== TG 18:0_44:12 ==

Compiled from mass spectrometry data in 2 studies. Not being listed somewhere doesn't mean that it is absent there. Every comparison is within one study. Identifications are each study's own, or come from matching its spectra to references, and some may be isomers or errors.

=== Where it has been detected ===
* liver tumor (Mus musculus) | 1 study

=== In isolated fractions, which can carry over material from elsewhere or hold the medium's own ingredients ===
* SH-SY5Y cells, endolysosomes (Homo sapiens) | 1 study

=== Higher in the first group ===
* tumor vs adjacent liver, high fat diet with diethylnitrosamine — hepatocellular carcinoma tumor tissue of adult male C57BL/6N mice vs liver of adult male C57BL/6N mice — 8.3x (n=4)